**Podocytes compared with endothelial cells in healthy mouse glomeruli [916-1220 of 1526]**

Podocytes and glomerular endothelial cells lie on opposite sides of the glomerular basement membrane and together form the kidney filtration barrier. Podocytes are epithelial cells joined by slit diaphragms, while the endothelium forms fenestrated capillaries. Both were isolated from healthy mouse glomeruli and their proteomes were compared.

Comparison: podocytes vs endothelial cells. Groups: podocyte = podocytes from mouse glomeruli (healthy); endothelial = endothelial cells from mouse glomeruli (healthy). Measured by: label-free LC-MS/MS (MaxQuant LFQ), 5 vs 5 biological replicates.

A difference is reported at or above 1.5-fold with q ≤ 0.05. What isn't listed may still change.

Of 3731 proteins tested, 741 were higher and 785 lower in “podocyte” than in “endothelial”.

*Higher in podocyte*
Dnajc11 (DnaJ homolog subfamily C member 11): 2.2-fold, 5/5 agree; Cyrib (CYFIP-related Rac1 interactor B): 2.2-fold, 5/5 agree; Pbdc1 (Protein PBDC1): 2.2-fold, 2/2 agree; Fkbp9 (Peptidyl-prolyl cis-trans isomerase FKBP9): 2.2-fold, 5/5 agree; Mogs (Mannosyl-oligosaccharide glucosidase): 2.2-fold, 5/5 agree; Ctsb (Cathepsin B): 2.2-fold, 5/5 agree; Hspa4l (Heat shock 70 kDa protein 4L): 2.2-fold, 5/5 agree; Msra (Mitochondrial peptide methionine sulfoxide reductase): 2.2-fold, 4/4 agree; Akr1b10 (aldose reductase): 2.2-fold, 5/5 agree; Llgl1 (Lethal(2) giant larvae protein homolog 1): 2.2-fold, 5/5 agree; Rmdn1 (Regulator of microtubule dynamics protein 1): 2.2-fold, 4/4 agree; Rer1 (Protein RER1): 2.2-fold, 5/5 agree; Nit1 (Deaminated glutathione amidase): 2.2-fold, 5/5 agree; Lnpep (Leucyl-cystinyl aminopeptidase): 2.2-fold, 5/5 agree; Pc (Pyruvate carboxylase, mitochondrial): 2.2-fold, 5/5 agree; Naglu (Alpha-N-acetylglucosaminidase): 2.2-fold, 4/4 agree; Herc4 (Probable E3 ubiquitin-protein ligase HERC4): 2.2-fold, 3/3 agree; Ptpn11 (Tyrosine-protein phosphatase non-receptor type 11): 2.2-fold, 5/5 agree; Nf1 (Neurofibromin): 2.2-fold, 5/5 agree; Ppt1 (Palmitoyl-protein thioesterase 1): 2.1-fold, 5/5 agree.
Fam98b (Protein FAM98B): 2.1-fold, 5/5 agree; Man2b2 (Epididymis-specific alpha-mannosidase): 2.1-fold, 4/4 agree; Dpp7 (Dipeptidyl peptidase 2): 2.1-fold, 5/5 agree; Tm9sf4 (Transmembrane 9 superfamily member 4): 2.1-fold, 5/5 agree; Mpv17 (Mitochondrial inner membrane protein Mpv17): 2.1-fold, 4/4 agree; Arpc5 (Actin-related protein 2/3 complex subunit 5): 2.1-fold, 5/5 agree; Rimoc1 (RAB7A-interacting MON1-CCZ1 complex subunit 1): 2.1-fold, 4/4 agree; Rtcb (RNA-splicing ligase RtcB homolog): 2.1-fold, 5/5 agree; Dhcr7 (7-dehydrocholesterol reductase): 2.1-fold, 5/5 agree; Pls3 (Plastin-3): 2.1-fold, 5/5 agree; Oat (Ornithine aminotransferase, mitochondrial): 2.1-fold, 5/5 agree; Pdxk (Pyridoxal kinase): 2.1-fold, 5/5 agree; Npr1 (Atrial natriuretic peptide receptor 1): 2.1-fold, 5/5 agree; Myl12a (Myosin, light chain 12A, regulatory, non-sarcomeric): 2.1-fold, 5/5 agree; Tmed4 (Transmembrane emp24 domain-containing protein 4): 2.1-fold, 5/5 agree; Q91V76 (Ester hydrolase C11orf54 homolog): 2.1-fold, 5/5 agree; Dcaf8 (DDB1- and CUL4-associated factor 8): 2.1-fold, 5/5 agree; Acp2 (Lysosomal acid phosphatase): 2.1-fold, 4/4 agree; Pex5 (Peroxisomal targeting signal 1 receptor): 2.1-fold, 5/5 agree; Actg1 (Actin, cytoplasmic 2): 2.1-fold, 5/5 agree.
Col18a1 (Collagen alpha-1(XVIII) chain): 2.1-fold, 5/5 agree; Os9 (Protein OS-9): 2.1-fold, 5/5 agree; Mocs1 (Molybdenum cofactor biosynthesis protein 1): 2.1-fold, 5/5 agree; Stt3b (Dolichyl-diphosphooligosaccharide--protein glycosyltransferase subunit STT3B): 2.1-fold, 5/5 agree; Tspan13 (Tetraspanin-13): 2.1-fold, 3/3 agree; Snx18 (Sorting nexin-18): 2.1-fold, 5/5 agree; Nampt (Nicotinamide phosphoribosyltransferase): 2.1-fold, 5/5 agree; Chid1 (Chitinase domain-containing protein 1): 2.1-fold, 4/4 agree; Elp3 (Elongator complex protein 3): 2.1-fold, 4/4 agree; Ociad1 (OCIA domain-containing protein 1): 2.1-fold, 5/5 agree; Aldh16a1 (Aldehyde dehydrogenase family 16 member A1): 2.1-fold, 5/5 agree; Gphn (Gephyrin): 2.1-fold, 5/5 agree; Slc27a4 (Long-chain fatty acid transport protein 4): 2.1-fold, 4/4 agree; Crocc (Rootletin): 2.1-fold, 5/5 agree; Ugp2 (UTP--glucose-1-phosphate uridylyltransferase): 2.1-fold, 5/5 agree; Pde3a (cGMP-inhibited 3',5'-cyclic phosphodiesterase 3A): 2.1-fold, 5/5 agree; Spryd4 (SPRY domain-containing protein 4): 2.1-fold, 3/3 agree; Zdhhc17 (Palmitoyltransferase ZDHHC17): 2.1-fold, 5/5 agree; Acyp1 (Acylphosphatase-1): 2.1-fold, 5/5 agree; Suclg2 (Succinate--CoA ligase [GDP-forming] subunit beta, mitochondrial): 2-fold, 4/5 agree.
Tns2 (Tensin-2): 2-fold, 5/5 agree; Capza2 (F-actin-capping protein subunit alpha-2): 2-fold, 5/5 agree; Pabpc4 (Polyadenylate-binding protein): 2-fold, 5/5 agree; Ctsd (Cathepsin D): 2-fold, 5/5 agree; Fam98a (Protein FAM98A): 2-fold, 5/5 agree; Pcyox1 (Prenylcysteine oxidase 1): 2-fold, 5/5 agree; Umps (Uridine 5'-monophosphate synthase): 2-fold, 4/4 agree; Eefsec (Selenocysteine-specific elongation factor): 2-fold, 5/5 agree; Stk24 (Serine/threonine-protein kinase 24): 2-fold, 5/5 agree; Nectin2 (Nectin-2): 2-fold, 5/5 agree; Stt3a (Dolichyl-diphosphooligosaccharide--protein glycosyltransferase subunit STT3A): 2-fold, 5/5 agree; Vdac2 (Non-selective voltage-gated ion channel VDAC2): 2-fold, 5/5 agree; Apeh (Acylamino-acid-releasing enzyme): 2-fold, 4/5 agree; Srpra (Signal recognition particle receptor subunit alpha): 2-fold, 5/5 agree; Ddost (Dolichyl-diphosphooligosaccharide--protein glycosyltransferase 48 kDa subunit): 2-fold, 5/5 agree; Ppa2 (Inorganic pyrophosphatase 2, mitochondrial): 2-fold, 5/5 agree; Tbc1d1 (TBC1 domain family member 1): 2-fold, 5/5 agree; Mcu (Calcium uniporter protein, mitochondrial): 2-fold, 5/5 agree; Aldh6a1 (Methylmalonate-semialdehyde/malonate-semialdehyde dehydrogenase [acylating], mitochondrial): 2-fold, 5/5 agree; Erlin2 (Erlin-2): 2-fold, 5/5 agree.
Surf4 (Surfeit locus protein 4): 2-fold, 5/5 agree; Hectd1 (E3 ubiquitin-protein ligase HECTD1): 2-fold, 5/5 agree; Rpn1 (Dolichyl-diphosphooligosaccharide--protein glycosyltransferase subunit 1): 2-fold, 5/5 agree; Sel1l (Protein sel-1 homolog 1): 2-fold, 5/5 agree; Pts (6-pyruvoyl tetrahydrobiopterin synthase): 2-fold, 4/4 agree; Srgap2 (SLIT-ROBO Rho GTPase-activating protein 2): 2-fold, 5/5 agree; Clpb (Mitochondrial disaggregase): 2-fold, 5/5 agree; Arl6 (ADP-ribosylation factor-like protein 6): 2-fold, 3/3 agree; Slc25a13 (Electrogenic aspartate/glutamate antiporter SLC25A13, mitochondrial): 2-fold, 5/5 agree; Hint2 (Adenosine 5'-monophosphoramidase HINT2): 2-fold, 4/4 agree; Acadm (Medium-chain specific acyl-CoA dehydrogenase, mitochondrial): 2-fold, 5/5 agree; Msi2 (RNA-binding protein Musashi homolog 2): 2-fold, 5/5 agree; P4ha2 (Prolyl 4-hydroxylase subunit alpha-2): 2-fold, 5/5 agree; Pgap1 (GPI inositol-deacylase): 1.9-fold, 2/2 agree; Rhpn2 (Rhophilin-2): 1.9-fold, 5/5 agree; Npnt (Nephronectin): 1.9-fold, 5/5 agree; Ssbp1 (Single-stranded DNA-binding protein, mitochondrial): 1.9-fold, 4/4 agree; Usp24 (Ubiquitin carboxyl-terminal hydrolase 24): 1.9-fold, 5/5 agree; Napg (Gamma-soluble NSF attachment protein): 1.9-fold, 5/5 agree; Lasp1 (LIM and SH3 domain protein 1): 1.9-fold, 5/5 agree.
Pex14 (Peroxisomal membrane protein PEX14): 1.9-fold, 5/5 agree; Aldh7a1 (Alpha-aminoadipic semialdehyde dehydrogenase): 1.9-fold, 5/5 agree; Fmnl2 (Formin-like protein 2): 1.9-fold, 5/5 agree; Ddt (D-dopachrome decarboxylase): 1.9-fold, 5/5 agree; Slc30a9 (Proton-coupled zinc antiporter SLC30A9, mitochondrial): 1.9-fold, 5/5 agree; Il6st (Interleukin-6 receptor subunit beta): 1.9-fold, 4/4 agree; Rsu1 (Ras suppressor protein 1): 1.9-fold, 5/5 agree; Atxn10 (Ataxin-10): 1.9-fold, 5/5 agree; Park7 (Parkinson disease protein 7 homolog): 1.9-fold, 5/5 agree; Tm9sf1 (Transmembrane 9 superfamily member 1): 1.9-fold, 5/5 agree; Spata13 (Spermatogenesis-associated protein 13): 1.9-fold, 5/5 agree; Ergic3 (Endoplasmic reticulum-Golgi intermediate compartment protein 3): 1.9-fold, 5/5 agree; Agpat3 (1-acyl-sn-glycerol-3-phosphate acyltransferase gamma): 1.9-fold, 5/5 agree; Naga (Alpha-N-acetylgalactosaminidase): 1.9-fold, 5/5 agree; Timp3 (Metalloproteinase inhibitor 3): 1.9-fold, 5/5 agree; Thyn1 (Thymocyte nuclear protein 1): 1.9-fold, 5/5 agree; Myl6 (Myosin light polypeptide 6): 1.9-fold, 5/5 agree; Fn3krp (Ketosamine-3-kinase): 1.9-fold, 4/4 agree; Ecpas (Proteasome adapter and scaffold protein ECM29): 1.9-fold, 5/5 agree; Kif13b (Kinesin-like protein): 1.9-fold, 5/5 agree.
Gart (Trifunctional purine biosynthetic protein adenosine-3): 1.9-fold, 5/5 agree; Rhbdf2 (Inactive rhomboid protein 2): 1.9-fold, 4/4 agree; Ghdc (GH3 domain-containing protein): 1.9-fold, 5/5 agree; Hmgcl (Hydroxymethylglutaryl-CoA lyase, mitochondrial): 1.9-fold, 5/5 agree; Ptgr3 (Prostaglandin reductase-3): 1.9-fold, 5/5 agree; Prkar2a (cAMP-dependent protein kinase type II-alpha regulatory subunit): 1.9-fold, 5/5 agree; Sdf2 (Stromal cell-derived factor 2): 1.9-fold, 4/4 agree; Uprt (Uracil phosphoribosyltransferase homolog): 1.9-fold, 4/4 agree; Fam91a1 (Protein FAM91A1): 1.9-fold, 3/3 agree; Ero1a (ERO1-like protein alpha): 1.9-fold, 5/5 agree; Pccb (Propionyl-CoA carboxylase beta chain, mitochondrial): 1.9-fold, 5/5 agree; Psmb7 (Proteasome subunit beta type-7): 1.9-fold, 5/5 agree; Atp6ap1 (V-type proton ATPase subunit S1): 1.9-fold, 3/3 agree; Tmed7 (Transmembrane emp24 domain-containing protein 7): 1.9-fold, 5/5 agree; Tmed9 (Transmembrane emp24 domain-containing protein 9): 1.8-fold, 5/5 agree; Ddah1 (N(G),N(G)-dimethylarginine dimethylaminohydrolase 1): 1.8-fold, 5/5 agree; Asl (Argininosuccinate lyase): 1.8-fold, 5/5 agree; Gusb (Beta-glucuronidase): 1.8-fold, 5/5 agree; Clcn7 (H(+)/Cl(-) exchange transporter 7): 1.8-fold, 4/4 agree; Cbr4 (3-oxoacyl-[acyl-carrier-protein] reductase): 1.8-fold, 5/5 agree.
Pcca (Propionyl-CoA carboxylase alpha chain, mitochondrial): 1.8-fold, 5/5 agree; Tbl2 (Transducin beta-like protein 2): 1.8-fold, 5/5 agree; Uckl1 (Uridine-cytidine kinase-like 1): 1.8-fold, 5/5 agree; Mov10 (Putative helicase MOV-10): 1.8-fold, 4/4 agree; Nomo1 (BOS complex subunit NOMO1): 1.8-fold, 5/5 agree; Hdhd2 (Haloacid dehalogenase-like hydrolase domain-containing protein 2): 1.8-fold, 3/3 agree; Cyb5r3 (NADH-cytochrome b5 reductase 3): 1.8-fold, 5/5 agree; Stambp (STAM-binding protein): 1.8-fold, 4/4 agree; Rtn3 (Reticulon-3): 1.8-fold, 5/5 agree; Lmf1 (Lipase maturation factor 1): 1.8-fold, 4/4 agree; Aak1 (AP2-associated protein kinase 1): 1.8-fold, 5/5 agree; Slc25a22 (Mitochondrial glutamate carrier 1): 1.8-fold, 4/4 agree; Atic (Bifunctional purine biosynthesis protein ATIC): 1.8-fold, 5/5 agree.

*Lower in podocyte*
Smarcd2 (SWI/SNF-related matrix-associated actin-dependent regulator of chromatin subfamily D member 2): 2.4-fold, 5/5 agree; Pitpna (Phosphatidylinositol transfer protein alpha isoform): 2.3-fold, 5/5 agree; Cdc5l (Cell division cycle 5-like protein): 2.3-fold, 5/5 agree; Sarnp (SAP domain-containing ribonucleoprotein): 2.3-fold, 5/5 agree; Syne2 (Nesprin-2): 2.3-fold, 5/5 agree; Gtf2f1 (General transcription factor IIF subunit 1): 2.3-fold, 4/4 agree; Rufy1 (RUN and FYVE domain-containing protein 1): 2.3-fold, 5/5 agree; Git2 (GIT ArfGAP 2): 2.3-fold, 4/4 agree; Trip11 (Thyroid hormone receptor interactor 11): 2.3-fold, 4/4 agree; Nisch (Nischarin): 2.3-fold, 3/3 agree; Aldh3b1 (Aldehyde dehydrogenase family 3 member B1): 2.3-fold, 5/5 agree; Fubp1 (Far upstream element-binding protein 1): 2.3-fold, 5/5 agree; Cdv3 (Protein CDV3): 2.3-fold, 4/4 agree; Arid1a (AT-rich interactive domain-containing protein 1A): 2.3-fold, 5/5 agree; Tkt (Transketolase): 2.3-fold, 5/5 agree; Pcyox1l (Prenylcysteine oxidase 1-like): 2.3-fold, 3/3 agree; Marcks (Myristoylated alanine-rich C-kinase substrate): 2.3-fold, 3/3 agree.
Znf22 (Zinc finger protein 22): 2.3-fold, 5/5 agree; Mapk14 (Mitogen-activated protein kinase 14): 2.3-fold, 5/5 agree; Bmpr2 (Bone morphogenetic protein receptor type-2): 2.3-fold, 4/4 agree; Sp1 (Transcription factor Sp1): 2.3-fold, 3/3 agree; Numa1 (Nuclear mitotic apparatus protein 1): 2.3-fold, 5/5 agree; Pds5b (Sister chromatid cohesion protein PDS5 homolog B): 2.2-fold, 5/5 agree; Cert1 (Ceramide transfer protein): 2.2-fold, 4/4 agree; Triobp (TRIO and F-actin-binding protein): 2.2-fold, 5/5 agree; Rnf40 (E3 ubiquitin-protein ligase BRE1B): 2.2-fold, 5/5 agree; Smndc1 (Survival of motor neuron-related-splicing factor 30): 2.2-fold, 3/3 agree; Hs1bp3 (HCLS1-binding protein 3): 2.2-fold, 4/4 agree; Crnkl1 (Crooked neck-like protein 1): 2.2-fold, 4/4 agree; Hmox2 (Heme oxygenase 2): 2.2-fold, 5/5 agree; Gclc (Glutamate--cysteine ligase catalytic subunit): 2.2-fold, 4/4 agree; Prpf3 (U4/U6 small nuclear ribonucleoprotein Prp3): 2.2-fold, 4/4 agree; Phf2 (Lysine-specific demethylase PHF2): 2.2-fold, 5/5 agree; Mgat1 (Alpha-1,3-mannosyl-glycoprotein 2-beta-N-acetylglucosaminyltransferase): 2.2-fold, 4/4 agree.
Elovl5 (Very long chain fatty acid elongase 5): 2.2-fold, 3/3 agree; Snap29 (Synaptosomal-associated protein 29): 2.2-fold, 2/2 agree; Ints5 (Uncharacterized protein C11orf98 homolog): 2.2-fold, 3/3 agree; Rapgef2 (Rap guanine nucleotide exchange factor 2): 2.2-fold, 3/3 agree; Map2k6 (Dual specificity mitogen-activated protein kinase kinase 6): 2.2-fold, 3/3 agree; Znf326 (DBIRD complex subunit ZNF326): 2.2-fold, 5/5 agree; Safb (Scaffold attachment factor B1): 2.2-fold, 5/5 agree; Gpx1 (Glutathione peroxidase 1): 2.2-fold, 5/5 agree; Rigi (Antiviral innate immune response receptor RIG-I): 2.2-fold, 5/5 agree; Ikbkb (Inhibitor of nuclear factor kappa-B kinase subunit beta): 2.2-fold, 5/5 agree; Pqbp1 (Polyglutamine-binding protein 1): 2.2-fold, 3/3 agree; Cbx3 (Chromobox protein homolog 3): 2.2-fold, 5/5 agree; Cpne1 (Copine-1): 2.2-fold, 5/5 agree; Spag9 (C-Jun-amino-terminal kinase-interacting protein 4): 2.2-fold, 5/5 agree; Rhog (Rho-related GTP-binding protein RhoG): 2.2-fold, 5/5 agree; Srrm2 (Serine/arginine repetitive matrix protein 2): 2.2-fold, 5/5 agree; Ints14 (Integrator complex subunit 14): 2.2-fold, 2/2 agree.
Brd2 (Bromodomain-containing protein 2): 2.1-fold, 5/5 agree; Trrap (Transformation/transcription domain-associated protein): 2.1-fold, 5/5 agree; Rab31 (Ras-related protein Rab-31): 2.1-fold, 4/4 agree; Sin3a (Paired amphipathic helix protein Sin3a): 2.1-fold, 5/5 agree; Thrap3 (Thyroid hormone receptor-associated protein 3): 2.1-fold, 5/5 agree; Gba2 (Non-lysosomal glucosylceramidase): 2.1-fold, 2/2 agree; Slk (STE20-like serine/threonine-protein kinase): 2.1-fold, 5/5 agree; Rrbp1 (Ribosome-binding protein 1): 2.1-fold, 5/5 agree; Zc3h4 (Zinc finger CCCH domain-containing protein 4): 2.1-fold, 3/3 agree; Stxbp1 (Syntaxin-binding protein 1): 2.1-fold, 5/5 agree; Ahctf1 (Protein ELYS): 2.1-fold, 5/5 agree; Ceacam1 (Cell adhesion molecule CEACAM1): 2.1-fold, 5/5 agree; Endod1 (Endonuclease domain-containing 1 protein): 2.1-fold, 5/5 agree; Gtf2i (General transcription factor II-I): 2.1-fold, 5/5 agree; Strn4 (Striatin-4): 2.1-fold, 5/5 agree; Bicd2 (Protein bicaudal D homolog 2): 2.1-fold, 5/5 agree; Atp2b4 (Plasma membrane calcium-transporting ATPase 4): 2.1-fold, 2/2 agree.
Arl6ip5 (PRA1 family protein 3): 2.1-fold, 5/5 agree; Map4k4 (Mitogen-activated protein kinase kinase kinase kinase 4): 2.1-fold, 4/5 agree; Pak2 (Serine/threonine-protein kinase PAK 2): 2.1-fold, 5/5 agree; Zc3h18 (Zinc finger CCCH domain-containing protein 18): 2.1-fold, 5/5 agree; Dcps (m7GpppX diphosphatase): 2.1-fold, 5/5 agree; Ankrd44 (Serine/threonine-protein phosphatase 6 regulatory ankyrin repeat subunit B): 2.1-fold, 5/5 agree; Akap8 (A-kinase anchor protein 8): 2-fold, 4/4 agree; Pnkp (Bifunctional polynucleotide phosphatase/kinase): 2-fold, 5/5 agree; Csnk1d (Casein kinase I isoform delta): 2-fold, 4/5 agree; Gucy1b1 (Guanylate cyclase soluble subunit beta-1): 2-fold, 2/2 agree; Sart1 (U4/U6.U5 tri-snRNP-associated protein 1): 2-fold, 5/5 agree; Dock1 (Dedicator of cytokinesis protein 1): 2-fold, 5/5 agree; Terf2 (Telomeric repeat-binding factor 2): 2-fold, 4/4 agree; Rab33b (Ras-related protein Rab-33B): 2-fold, 3/3 agree; Pon3 (Serum paraoxonase/lactonase 3): 2-fold, 5/5 agree; Hnrnpm (Heterogeneous nuclear ribonucleoprotein M): 2-fold, 5/5 agree; Tjp2 (Tight junction protein 2): 2-fold, 5/5 agree.
Vangl1 (Vang-like protein 1): 2-fold, 4/4 agree; Papss1 (Bifunctional 3'-phosphoadenosine 5'-phosphosulfate synthase 1): 2-fold, 5/5 agree; Ndrg1 (Protein NDRG1): 2-fold, 5/5 agree; Nop9 (Nucleolar protein 9): 2-fold, 3/3 agree; Ppic (Peptidyl-prolyl cis-trans isomerase C): 2-fold, 4/4 agree; Pik3r4 (Phosphoinositide 3-kinase regulatory subunit 4): 2-fold, 4/4 agree; Vps13c (Intermembrane lipid transfer protein VPS13C): 2-fold, 5/5 agree; Arfgap2 (ADP-ribosylation factor GTPase-activating protein 2): 2-fold, 4/4 agree; Rybp (RING1 and YY1-binding protein): 2-fold, 2/2 agree; Pnn (Pinin): 2-fold, 5/5 agree; Fam50a (Protein FAM50A): 2-fold, 3/3 agree; Ccar2 (Cell cycle and apoptosis regulator protein 2): 2-fold, 5/5 agree; Lyar (Cell growth-regulating nucleolar protein): 2-fold, 5/5 agree; Serinc3 (Serine incorporator 3): 2-fold, 5/5 agree; Sh3bgrl3 (SH3 domain-binding glutamic acid-rich-like protein 3): 2-fold, 2/2 agree; Abi2 (Abl interactor 2): 2-fold, 4/4 agree; Zc3hav1 (Zinc finger CCCH-type antiviral protein 1): 2-fold, 4/4 agree.
Acaa2 (3-ketoacyl-CoA thiolase, mitochondrial): 2-fold, 5/5 agree; Ep300 (Histone acetyltransferase p300): 2-fold, 2/2 agree; Hsph1 (Heat shock protein 105 kDa): 2-fold, 5/5 agree; Sypl1 (Synaptophysin-like protein 1): 2-fold, 4/4 agree; Rbbp5 (Retinoblastoma-binding protein 5): 1.9-fold, 5/5 agree; Eml4 (Echinoderm microtubule-associated protein-like 4): 1.9-fold, 5/5 agree; Supt6h (Transcription elongation factor SPT6): 1.9-fold, 5/5 agree; Pgam5 (Serine/threonine-protein phosphatase PGAM5, mitochondrial): 1.9-fold, 4/4 agree; Hmgb1 (High mobility group protein B1): 1.9-fold, 5/5 agree; Mta1 (Metastasis-associated protein MTA1): 1.9-fold, 5/5 agree; Sub1 (Activated RNA polymerase II transcriptional coactivator p15): 1.9-fold, 4/5 agree; Ywhab (14-3-3 protein beta/alpha): 1.9-fold, 5/5 agree; Prpf4 (U4/U6 small nuclear ribonucleoprotein Prp4): 1.9-fold, 5/5 agree; Hk1 (Hexokinase-1): 1.9-fold, 5/5 agree; Tpm4 (Tropomyosin alpha-4 chain): 1.9-fold, 5/5 agree; Agfg1 (Arf-GAP domain and FG repeat-containing protein 1): 1.9-fold, 4/4 agree; Prdx4 (Peroxiredoxin-4): 1.9-fold, 5/5 agree.
Rbm14 (RNA-binding protein 14): 1.9-fold, 5/5 agree; Prkce (Protein kinase C epsilon type): 1.9-fold, 5/5 agree; Slc25a24 (Mitochondrial adenyl nucleotide antiporter SLC25A24): 1.9-fold, 5/5 agree; Srrt (Serrate RNA effector molecule homolog): 1.9-fold, 5/5 agree; Syap1 (Synapse-associated protein 1): 1.9-fold, 5/5 agree; Ptpn12 (Tyrosine-protein phosphatase non-receptor type 12): 1.9-fold, 5/5 agree; Pcbp2 (Poly(rC)-binding protein 2): 1.9-fold, 5/5 agree; Glyr1 (Cytokine-like nuclear factor N-PAC): 1.9-fold, 5/5 agree; Pon2 (Serum paraoxonase/arylesterase 2): 1.9-fold, 5/5 agree; Mapk3 (Mitogen-activated protein kinase 3): 1.9-fold, 5/5 agree; Sts (Steryl-sulfatase): 1.9-fold, 5/5 agree; Stag1 (Cohesin subunit SA-1): 1.9-fold, 5/5 agree; Rad23a (UV excision repair protein RAD23 homolog A): 1.9-fold, 5/5 agree; Adk (Adenosine kinase): 1.9-fold, 5/5 agree; Becn1 (Beclin-1): 1.9-fold, 4/4 agree; Anxa6 (Annexin): 1.9-fold, 5/5 agree; Ubxn1 (UBX domain-containing protein 1): 1.9-fold, 5/5 agree.
Myef2 (Myelin expression factor 2): 1.9-fold, 5/5 agree; Dek (Protein DEK): 1.9-fold, 5/5 agree; Grk2 (Beta-adrenergic receptor kinase 1): 1.9-fold, 4/4 agree; Ccdc93 (Coiled-coil domain-containing protein 93): 1.9-fold, 4/5 agree; Pmm2 (Phosphomannomutase 2): 1.9-fold, 5/5 agree; Hdgf (Hepatoma-derived growth factor): 1.9-fold, 5/5 agree; Nipbl (Nipped-B-like protein): 1.9-fold, 5/5 agree; Ybx1 (Y-box-binding protein 1): 1.9-fold, 5/5 agree; Rad21 (Double-strand-break repair protein rad21 homolog): 1.9-fold, 5/5 agree; Trip12 (E3 ubiquitin-protein ligase TRIP12): 1.9-fold, 5/5 agree; Rnf213 (E3 ubiquitin-protein ligase RNF213): 1.9-fold, 5/5 agree; Serbp1 (SERPINE1 mRNA-binding protein 1): 1.9-fold, 5/5 agree; Rbm22 (Pre-mRNA-splicing factor RBM22): 1.9-fold, 5/5 agree; Nup188 (Nucleoporin NUP188): 1.9-fold, 4/4 agree; Sod1 (Superoxide dismutase [Cu-Zn]): 1.8-fold, 5/5 agree; Plrg1 (Pleiotropic regulator 1): 1.8-fold, 5/5 agree.